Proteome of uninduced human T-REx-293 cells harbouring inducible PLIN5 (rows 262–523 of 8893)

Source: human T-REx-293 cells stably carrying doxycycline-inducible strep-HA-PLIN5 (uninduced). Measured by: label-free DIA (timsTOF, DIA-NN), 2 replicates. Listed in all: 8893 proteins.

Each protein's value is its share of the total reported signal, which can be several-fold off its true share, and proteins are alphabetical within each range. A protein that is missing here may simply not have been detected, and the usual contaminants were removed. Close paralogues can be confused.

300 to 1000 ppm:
Alanine--tRNA ligase, mitochondrial (AARS2) [Q5JTZ9]; ATP-binding cassette sub-family F member 2 (ABCF2) [Q9UG63]; Acetyl-CoA acetyltransferase, mitochondrial (ACAT1) [P24752]; ATP-citrate synthase (ACLY) [P53396]; Cytosolic acyl coenzyme A thioester hydrolase (ACOT7) [O00154]; Apoptosis-inducing factor 1, mitochondrial (AIFM1) [O95831]; Adenylate kinase 2, mitochondrial (AK2) [P54819]; Aldo-keto reductase family 1 member A1 (AKR1A1) [P14550]; THO complex subunit 4 (ALYREF) [Q86V81]; Acidic leucine-rich nuclear phosphoprotein 32 family member A (ANP32A) [P39687]; Acidic leucine-rich nuclear phosphoprotein 32 family member B (ANP32B) [Q92688]; Adenine phosphoribosyltransferase (APRT) [P07741].
Asparagine synthetase [glutamine-hydrolyzing] (ASNS) [P08243]; Bifunctional purine biosynthesis protein ATIC (ATIC) [P31939]; Sodium/potassium-transporting ATPase subunit alpha-1 (ATP1A1) [P05023]; Sarcoplasmic/endoplasmic reticulum calcium ATPase 2 (ATP2A2) [P16615]; ATP synthase F(1) complex subunit gamma, mitochondrial (ATP5F1C) [P36542]; ATP synthase F(1) complex subunit delta, mitochondrial (ATP5F1D) [P30049]; ATP synthase F(0) complex subunit f, mitochondrial (ATP5MF) [P56134]; ATP synthase F(0) complex subunit k, mitochondrial (ATP5MK) [Q96IX5]; ATP synthase peripheral stalk subunit d, mitochondrial (ATP5PD) [O75947]; ATP synthase peripheral stalk subunit OSCP, mitochondrial (ATP5PO) [P48047]; Brain acid soluble protein 1 (BASP1) [P80723]; Bcl-2-associated transcription factor 1 (BCLAF1) [Q9NYF8].
Bleomycin hydrolase (BLMH) [Q13867]; Ribosome biogenesis protein BRX1 homolog (BRIX1) [Q8TDN6]; Basigin (BSG) [P35613]; Calcyclin-binding protein (CACYBP) [Q9HB71]; Multifunctional protein CAD (CAD) [P27708]; Cullin-associated NEDD8-dissociated protein 1 (CAND1) [Q86VP6]; Adenylyl cyclase-associated protein 1 (CAP1) [Q01518]; Caprin-1 (CAPRIN1) [Q14444]; F-actin-capping protein subunit alpha-1 (CAPZA1) [P52907]; Chromobox protein homolog 3 (CBX3) [Q13185]; Coiled-coil and C2 domain-containing protein 1A (CC2D1A) [Q6P1N0]; T-complex protein 1 subunit epsilon (CCT5) [P48643].
Chromatin target of PRMT1 protein (CHTOP) [Q9Y3Y2]; Chloride intracellular channel protein 1 (CLIC1) [O00299]; Clathrin heavy chain 2 (CLTCL1/CLTC) [P53675]; Protein canopy homolog 2 (CNPY2) [Q9Y2B0]; Coatomer subunit alpha (COPA) [P53621]; Cytochrome c oxidase subunit 4 isoform 1, mitochondrial (COX4I1) [P13073]; Exportin-2 (CSE1L) [P55060]; Casein kinase II subunit alpha (CSNK2A1) [P68400]; Cystatin-B (CSTB) [P04080]; NADH-cytochrome b5 reductase 3 (CYB5R3) [P00387]; Aspartate--tRNA ligase, cytoplasmic (DARS1) [P14868]; DAZ-associated protein 1 (DAZAP1) [Q96EP5].
Dolichyl-diphosphooligosaccharide--protein glycosyltransferase 48 kDa subunit (DDOST) [P39656]; D-dopachrome decarboxylase (DDT) [P30046]; Spliceosome RNA helicase DDX39B (DDX39B) [Q13838]; Probable ATP-dependent RNA helicase DDX5 (DDX5) [P17844]; Probable ATP-dependent RNA helicase DDX6 (DDX6) [P26196]; Protein DEK (DEK) [P35659]; Dihydrolipoyl dehydrogenase, mitochondrial (DLD) [P09622]; DnaJ homolog subfamily A member 1 (DNAJA1) [P31689]; Enoyl-CoA hydratase, mitochondrial (ECHS1) [P30084]; Elongation factor 1-delta (EEF1D) [P29692]; 116 kDa U5 small nuclear ribonucleoprotein component (EFTUD2) [Q15029]; Eukaryotic translation initiation factor 1A, X-chromosomal (EIF1AX) [P47813].
Eukaryotic translation initiation factor 2 subunit 1 (EIF2S1) [P05198]; Eukaryotic translation initiation factor 3 subunit A (EIF3A) [Q14152]; Eukaryotic translation initiation factor 3 subunit B (EIF3B) [P55884]; Eukaryotic translation initiation factor 3 subunit E (EIF3E) [P60228]; Eukaryotic translation initiation factor 3 subunit G (EIF3G) [O75821]; Eukaryotic translation initiation factor 3 subunit H (EIF3H) [O15372]; Eukaryotic translation initiation factor 3 subunit I (EIF3I) [Q13347]; Eukaryotic initiation factor 4A-III (EIF4A3) [P38919]; Eukaryotic translation initiation factor 4 gamma 1 (EIF4G1) [Q04637]; Eukaryotic translation initiation factor 4H (EIF4H) [Q15056]; Eukaryotic translation initiation factor 5A-1 (EIF5A) [P63241]; Eukaryotic translation initiation factor 6 (EIF6) [P56537].
ELAV-like protein 1 (ELAVL1) [Q15717]; Bifunctional glutamate/proline--tRNA ligase (EPRS1) [P07814]; Enhancer of rudimentary homolog (ERH) [P84090]; Endoplasmic reticulum resident protein 29 (ERP29) [P30040]; Eukaryotic peptide chain release factor subunit 1 (ETF1) [P62495]; Electron transfer flavoprotein subunit alpha, mitochondrial (ETFA) [P13804]; Electron transfer flavoprotein subunit beta (ETFB) [P38117]; Ezrin (EZR) [P15311]; Peptidyl-prolyl cis-trans isomerase FKBP1A (FKBP1A) [P62942]; Peptidyl-prolyl cis-trans isomerase FKBP3 (FKBP3) [Q00688]; Filamin-A (FLNA) [P21333]; RNA-binding protein FUS (FUS) [P35637].
Neutral alpha-glucosidase AB (GANAB) [Q14697]; Trifunctional purine biosynthetic protein adenosine-3 (GART) [P22102]; GMP synthase [glutamine-hydrolyzing] (GMPS) [P49915]; GTP-binding protein 4 (GTPBP4) [Q9BZE4]; Histone H2B type 1-J (H2BC11/H2BC17/H2BC20P/…) [P06899]; Very-long-chain (3R)-3-hydroxyacyl-CoA dehydratase 3 (HACD3) [Q9P035]; High mobility group protein HMG-I/HMG-Y (HMGA1) [P17096]; High mobility group protein B2 (HMGB2) [P26583]; Heterogeneous nuclear ribonucleoprotein H (HNRNPH1) [P31943]; Heterogeneous nuclear ribonucleoprotein H3 (HNRNPH3) [P31942]; Hypoxanthine-guanine phosphoribosyltransferase (HPRT1) [P00492]; 3-hydroxyacyl-CoA dehydrogenase type-2 (HSD17B10) [Q99714].
Peroxisomal multifunctional enzyme type 2 (HSD17B4) [P51659]; Heat shock 70 kDa protein 4 (HSPA4) [P34932]; Heat shock protein 105 kDa (HSPH1) [Q92598]; Insulin-like growth factor 2 mRNA-binding protein 1 (IGF2BP1) [Q9NZI8]; Interleukin enhancer-binding factor 3 (ILF3) [Q12906]; MICOS complex subunit MIC60 (IMMT) [Q16891]; Inosine-5'-monophosphate dehydrogenase 2 (IMPDH2) [P12268]; Importin-5 (IPO5) [O00410]; Keratin, type II cytoskeletal 8 (KRT8) [P05787]; Leucine--tRNA ligase, cytoplasmic (LARS1) [Q9P2J5]; Delta(14)-sterol reductase LBR (LBR) [Q14739]; Prelamin-A/C (LMNA) [P02545].
Leucine-rich repeat-containing protein 59 (LRRC59) [Q96AG4]; Protein mago nashi homolog (MAGOH/MAGOHB) [P61326]; Microtubule-associated protein RP/EB family member 1 (MAPRE1) [Q15691]; Myristoylated alanine-rich C-kinase substrate (MARCKS) [P29966]; MARCKS-related protein (MARCKSL1) [P49006]; Methionine--tRNA ligase, cytoplasmic (MARS1) [P56192]; S-adenosylmethionine synthase isoform type-2 (MAT2A) [P31153]; DNA replication licensing factor MCM3 (MCM3) [P25205]; DNA replication licensing factor MCM5 (MCM5) [P33992]; DNA replication licensing factor MCM7 (MCM7) [P33993]; Macrophage migration inhibitory factor (MIF) [P14174]; Proliferation marker protein Ki-67 (MKI67) [P46013].
Large ribosomal subunit protein bL12m (MRPL12) [P52815]; Cytochrome c oxidase subunit 2 (MT-CO2) [P00403]; Diphosphomevalonate decarboxylase (MVD) [P53602]; Myb-binding protein 1A (MYBBP1A) [Q9BQG0]; Myosin-10 (MYH10) [P35580]; Myosin-9 (MYH9) [P35579]; Nuclear autoantigenic sperm protein (NASP) [P49321]; NADH dehydrogenase [ubiquinone] iron-sulfur protein 3, mitochondrial (NDUFS3) [O75489]; Nucleoside diphosphate kinase B (NME2) [P22392]; Nucleolar and coiled-body phosphoprotein 1 (NOLC1) [Q14978]; Nucleolar protein 58 (NOP58) [Q9Y2X3]; RNA cytosine C(5)-methyltransferase NSUN2 (NSUN2) [Q08J23].
Cytosolic Fe-S cluster assembly factor NUBP2 (NUBP2) [Q9Y5Y2]; Nuclear migration protein nudC (NUDC) [Q9Y266]; Cleavage and polyadenylation specificity factor subunit 5 (NUDT21) [O43809]; Ornithine aminotransferase, mitochondrial (OAT) [P04181]; Platelet-activating factor acetylhydrolase IB subunit alpha2 (PAFAH1B2) [P68402]; Platelet-activating factor acetylhydrolase IB subunit alpha1 (PAFAH1B3) [Q15102]; Bifunctional phosphoribosylaminoimidazole carboxylase/phosphoribosylaminoimidazole succinocarboxamide synthetase (PAICS) [P22234]; Protein-L-isoaspartate(D-aspartate) O-methyltransferase (PCMT1) [P22061]; Protein disulfide-isomerase A4 (PDIA4) [P13667]; PDZ and LIM domain protein 1 (PDLIM1) [O00151]; Serine/threonine-protein phosphatase PGAM5, mitochondrial (PGAM5) [Q96HS1]; 6-phosphogluconate dehydrogenase, decarboxylating (PGD) [P52209].
Membrane-associated progesterone receptor component 1 (PGRMC1) [O00264]; D-3-phosphoglycerate dehydrogenase (PHGDH) [O43175]; Purine nucleoside phosphorylase (PNP) [P00491]; Inorganic pyrophosphatase 2, mitochondrial (PPA2) [Q9H2U2]; Peptidyl-prolyl cis-trans isomerase F, mitochondrial (PPIF) [P30405]; Serine/threonine-protein phosphatase PP1-gamma catalytic subunit (PPP1CC/PPP1CA/PPP1CB) [P36873]; Protein phosphatase 1 regulatory subunit 12C (PPP1R12C) [Q9BZL4]; Serine/threonine-protein phosphatase 2A catalytic subunit beta isoform (PPP2CB/PPP2CA) [P62714]; Serine/threonine-protein phosphatase 2A 65 kDa regulatory subunit A alpha isoform (PPP2R1A) [P30153]; Peroxiredoxin-4 (PRDX4) [Q13162]; Glucosidase 2 subunit beta (PRKCSH) [P14314]; DNA-dependent protein kinase catalytic subunit (PRKDC) [P78527].
Protein arginine N-methyltransferase 1 (PRMT1) [Q99873]; PC4 and SFRS1-interacting protein (PSIP1) [O75475]; Proteasome subunit alpha type-1 (PSMA1) [P25786]; Proteasome subunit alpha type-4 (PSMA4) [P25789]; Proteasome subunit alpha type-6 (PSMA6) [P60900]; Proteasome subunit alpha type-7 (PSMA7) [O14818]; Proteasome subunit beta type-3 (PSMB3) [P49720]; Proteasome subunit beta type-5 (PSMB5) [P28074]; 26S proteasome regulatory subunit 6B (PSMC4) [P43686]; 26S proteasome regulatory subunit 8 (PSMC5) [P62195]; 26S proteasome non-ATPase regulatory subunit 11 (PSMD11) [O00231]; Proteasome activator complex subunit 3 (PSME3) [P61289].
Prostaglandin E synthase 3 (PTGES3) [Q15185]; Glutamine--tRNA ligase (QARS1) [P47897]; Ras-related protein Rab-11A (RAB11A/RAB11B) [P62491]; Ras-related protein Rab-5C (RAB5C) [P51148]; Ras-related protein Rab-7a (RAB7A) [P51149]; RNA-binding protein Raly (RALY) [Q9UKM9]; Ran-specific GTPase-activating protein (RANBP1) [P43487]; Ran GTPase-activating protein 1 (RANGAP1) [P46060]; Arginine--tRNA ligase, cytoplasmic (RARS1) [P54136]; Histone-binding protein RBBP4 (RBBP4) [Q09028]; RNA-binding protein 39 (RBM39) [Q14498]; RNA-binding protein 8A (RBM8A) [Q9Y5S9].
E3 ubiquitin-protein ligase RBX1 (RBX1) [P62877]; Regulator of chromosome condensation (RCC1) [P18754]; Receptor expression-enhancing protein 5 (REEP5) [Q00765]; Replication protein A 14 kDa subunit (RPA3) [P35244]; Large ribosomal subunit protein eL20 (RPL18A) [Q02543]; Large ribosomal subunit protein eL21 (RPL21) [P46778]; Large ribosomal subunit protein eL24 (RPL24) [P83731]; Large ribosomal subunit protein eL31 (RPL31) [P62899]; Large ribosomal subunit protein eL34 (RPL34) [P49207]; Large ribosomal subunit protein eL43 (RPL37A) [P61513]; Dolichyl-diphosphooligosaccharide--protein glycosyltransferase subunit 1 (RPN1) [P04843]; Dolichyl-diphosphooligosaccharide--protein glycosyltransferase subunit 2 (RPN2) [P04844].
Small ribosomal subunit protein eS17 (RPS17) [P08708]; Small ribosomal subunit protein eS21 (RPS21) [P63220]; Small ribosomal subunit protein eS25 (RPS25) [P62851]; Ubiquitin-ribosomal protein eS31 fusion protein (RPS27A/UBA52) [P62979]; Small ribosomal subunit protein uS7 (RPS5) [P46782]; Ribosomal L1 domain-containing protein 1 (RSL1D1) [O76021]; RuvB-like 1 (RUVBL1) [Q9Y265]; RuvB-like 2 (RUVBL2) [Q9Y230]; SAP domain-containing ribonucleoprotein (SARNP) [P82979]; Protein transport protein Sec61 subunit beta (SEC61B) [P60468]; Serpin H1 (SERPINH1) [P50454]; Splicing factor 3A subunit 1 (SF3A1) [Q15459].
Splicing factor 3B subunit 1 (SF3B1) [O75533]; Splicing factor 3B subunit 3 (SF3B3) [Q15393]; Sideroflexin-1 (SFXN1) [Q9H9B4]; Neutral amino acid transporter B(0) (SLC1A5) [Q15758]; ADP/ATP translocase 2 (SLC25A5) [P05141]; Amino acid transporter heavy chain SLC3A2 (SLC3A2) [P08195]; Spermine synthase (SMS) [P52788]; Staphylococcal nuclease domain-containing protein 1 (SND1) [Q7KZF4]; U5 small nuclear ribonucleoprotein 200 kDa helicase (SNRNP200) [O75643]; U1 small nuclear ribonucleoprotein A (SNRPA) [P09012]; U2 small nuclear ribonucleoprotein B'' (SNRPB2) [P08579]; U1 small nuclear ribonucleoprotein C (SNRPC) [P09234].
Small nuclear ribonucleoprotein Sm D1 (SNRPD1) [P62314]; Small nuclear ribonucleoprotein F (SNRPF) [P62306]; Superoxide dismutase [Mn], mitochondrial (SOD2) [P04179]; Spermidine synthase (SRM) [P19623]; Signal recognition particle subunit SRP72 (SRP72) [O76094]; Signal recognition particle receptor subunit beta (SRPRB) [Q9Y5M8]; Serine/arginine repetitive matrix protein 2 (SRRM2) [Q9UQ35]; Serine/arginine-rich splicing factor 2 (SRSF2) [Q01130]; Serine/arginine-rich splicing factor 6 (SRSF6) [Q13247]; Serine/arginine-rich splicing factor 7 (SRSF7) [Q16629]; Serine/arginine-rich splicing factor 9 (SRSF9) [Q13242]; Lupus La protein (SSB) [P05455].
Translocon-associated protein subunit delta (SSR4) [P51571]; FACT complex subunit SSRP1 (SSRP1) [Q08945]; Stomatin-like protein 2, mitochondrial (STOML2) [Q9UJZ1]; Serine-threonine kinase receptor-associated protein (STRAP) [Q9Y3F4]; Small ubiquitin-related modifier 2 (SUMO2) [P61956]; FACT complex subunit SPT16 (SUPT16H) [Q9Y5B9]; Transaldolase (TALDO1) [P37837]; TAR DNA-binding protein 43 (TARDBP) [Q13148]; Threonine--tRNA ligase 1, cytoplasmic (TARS1) [P26639]; Tubulin-folding cofactor B (TBCB) [Q99426]; Mitochondrial import inner membrane translocase subunit Tim23 (TIMM23) [O14925]; Mitochondrial import inner membrane translocase subunit TIM50 (TIMM50) [Q3ZCQ8].
Tumor protein p53-inducible protein 11 (TP53I11) [O14683]; Tropomyosin alpha-3 chain (TPM3) [P06753]; Tropomyosin alpha-4 chain (TPM4) [P67936]; Transformer-2 protein homolog alpha (TRA2A) [Q13595]; Transformer-2 protein homolog beta (TRA2B) [P62995]; Elongation factor Ts, mitochondrial (TSFM) [P43897]; Tubulin-like protein alpha-4B (TUBA4B) [Q9H853]; Tubulin beta-2A chain (TUBB2A/TUBB2B) [Q13885]; Tubulin beta-4B chain (TUBB4B/TUBB2A/TUBB2B) [P68371]; Tubulin beta-6 chain (TUBB6) [Q9BUF5]; Thioredoxin domain-containing protein 5 (TXNDC5) [Q8NBS9]; Ubiquitin-conjugating enzyme E2 N (UBE2N) [P61088].
Cytochrome b-c1 complex subunit 2, mitochondrial (UQCRC2) [P22695]; Cytochrome b-c1 complex subunit Rieske, mitochondrial (UQCRFS1) [P47985]; Valine--tRNA ligase (VARS1) [P26640]; Vinculin (VCL) [P18206]; Non-selective voltage-gated ion channel VDAC3 (VDAC3) [Q9Y277]; Exportin-1 (XPO1) [O14980]; 14-3-3 protein beta/alpha (YWHAB) [P31946]; 14-3-3 protein gamma (YWHAG) [P61981]; 14-3-3 protein eta (YWHAH) [Q04917]; BUB3-interacting and GLEBS motif-containing protein ZNF207 (ZNF207) [O43670].